## PAL1 (Phenylalanine ammonia-lyase 1), Arabidopsis thaliana [P35510]

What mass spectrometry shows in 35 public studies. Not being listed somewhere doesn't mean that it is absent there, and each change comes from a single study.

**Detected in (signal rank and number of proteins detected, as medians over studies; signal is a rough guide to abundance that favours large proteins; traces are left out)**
root | no. 870 of 6600 (5 studies, 320 to 2100)
seedling | no. 1600 of 4700 (13 studies, middle half 940 to 2100)
leaf | no. 1500 of 3200 (3 studies, 1400 to 1700)
shoot | no. 1900 of 4400 (5 studies, 360 to 2200)
rosette | no. 1900 of 3800 (3 studies, 1200 to 3700)
whole plant | no. 2200 of 4600 (5 studies, 300 to 4500)

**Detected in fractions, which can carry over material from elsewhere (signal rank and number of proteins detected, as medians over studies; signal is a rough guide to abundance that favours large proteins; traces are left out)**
hypocotyl, cytosol | no. 180 of 2900 (1 study)

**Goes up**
combined high light and chilling stress (72 h) vs control conditions, in Col-0 [rosette leaves of Arabidopsis thaliana Col-0 plants]: quantified only in Col-0 stress (n=3)
high light plus heat vs normal conditions, both sampled at 18:00 [rosette leaves of Arabidopsis thaliana accession Landsberg erecta plants grown under long days, non-aqueous fractionation gradients summed]: 13x (n=3)
24 h high light vs control light, wild type [leaves of five-week-old Arabidopsis thaliana plants]: 2.9x (n=3)
24 h high light vs control light, UPP amiRNA knockdown [leaves of five-week-old Arabidopsis thaliana plants]: 3.1x (n=3)
300 mM mannitol vs control, 24 h [roots of Arabidopsis thaliana Col-0 seedlings]: 1.8x (n=4)
12 h white light vs 0 h (etiolated) [whole seedlings of Arabidopsis thaliana Col-0 grown 3 days in the dark]: 1.6x (n=3)
24 h white light vs 0 h (etiolated) [whole seedlings of Arabidopsis thaliana Col-0 grown 3 days in the dark]: 1.6x (n=3)
48 h white light vs 0 h (etiolated) [whole seedlings of Arabidopsis thaliana Col-0 grown 3 days in the dark]: 1.7x (n=3)
72 h white light vs 0 h (etiolated) [whole seedlings of Arabidopsis thaliana Col-0 grown 3 days in the dark]: 1.7x (n=3)
96 h white light vs 0 h (etiolated) [whole seedlings of Arabidopsis thaliana Col-0 grown 3 days in the dark]: 1.7x (n=3)
flg22 (3 h) vs untreated [10-day-old Arabidopsis thaliana Col-0 seedlings grown in liquid culture]: 3.2x (n=4)
flg22 (16 h) vs untreated [10-day-old Arabidopsis thaliana Col-0 seedlings grown in liquid culture]: 3.4x (n=3)
150 mM NaCl for 2 days vs untreated, in Col-0 [seedlings of Arabidopsis thaliana Col-0]: 1.9x (n=3)
150 mM NaCl for 2 days vs untreated, in bes1-D [seedlings of Arabidopsis thaliana bes1-D mutant]: 3.2x (n=3)
nitrogen starvation vs control with nitrogen [Arabidopsis thaliana Col-0 plants]: 14x (n=4)
nitrogen starvation vs control with nitrogen, in atg5 knockout [Arabidopsis thaliana plants]: 12x (n=4)
nitrogen starvation vs control with nitrogen, in atg7 knockout [Arabidopsis thaliana plants]: 8.4x (n=4)
nitrogen starvation vs control with nitrogen, in atg8 nine-gene mutant [Arabidopsis thaliana plants]: 11x (n=4)

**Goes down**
pNHP2 line vs wild type [leaves of 28-day-old Arabidopsis thaliana plants]: 1.9x (n=3)
10 mM KNO3 vs 1 mM KNO3, in Col-0 wild type [roots of 11-day-old Arabidopsis thaliana seedlings]: 2.6x (n=4)
10 mM KNO3 vs 1 mM KNO3, in nlp7 mutant [roots of 11-day-old Arabidopsis thaliana seedlings]: 2.5x (n=4)
10 mM KNO3 vs 1 mM KNO3, in anac mutant [roots of 11-day-old Arabidopsis thaliana seedlings]: 2.7x (n=3)
var1-1 mutant vs wild type, under cold stress at 12 °C [whole Arabidopsis thaliana plants]: 1.8x (n=3)
48 h phosphate resupply vs continued phosphate starvation [shoots of Arabidopsis thaliana seedlings]: 2.1x (n=4)
carbon starvation vs control with carbon, in atg5 knockout [Arabidopsis thaliana plants]: 16x (n=4)
carbon starvation vs control with carbon, in atg7 knockout [Arabidopsis thaliana plants]: 24x (n=4)
carbon starvation vs control with carbon, in atg8 nine-gene mutant [Arabidopsis thaliana plants]: 18x (n=4)

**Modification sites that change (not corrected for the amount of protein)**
K318 ubiquitination (K-ε-GG) (P35510): dexamethasone (10 µM, 6 h, VND7 induction) vs mock, in VND7-VP16-GR line [10-day-old Arabidopsis thaliana seedlings]: quantified only in VND7 mock (n=4)
K381 ubiquitination (K-ε-GG) (P35510): dexamethasone (10 µM, 6 h, VND7 induction) vs mock, in VND7-VP16-GR line [10-day-old Arabidopsis thaliana seedlings]: quantified only in VND7 mock (n=4)
K555 ubiquitination (K-ε-GG) (P35510): dexamethasone (10 µM, 6 h, VND7 induction) vs mock, in VND7-VP16-GR line [10-day-old Arabidopsis thaliana seedlings]: 1.9x lower (n=4)
K573 ubiquitination (K-ε-GG) (P35510): dexamethasone (10 µM, 6 h, VND7 induction) vs mock, in VND7-VP16-GR line [10-day-old Arabidopsis thaliana seedlings]: 3.5x lower (n=4)
K618 ubiquitination (K-ε-GG) (P35510): dexamethasone (10 µM, 6 h, VND7 induction) vs mock, in VND7-VP16-GR line [10-day-old Arabidopsis thaliana seedlings]: 2.1x lower (n=4)
K641 ubiquitination (K-ε-GG) (P35510): dexamethasone (10 µM, 6 h, VND7 induction) vs mock, in VND7-VP16-GR line [10-day-old Arabidopsis thaliana seedlings]: 3.1x lower (n=4)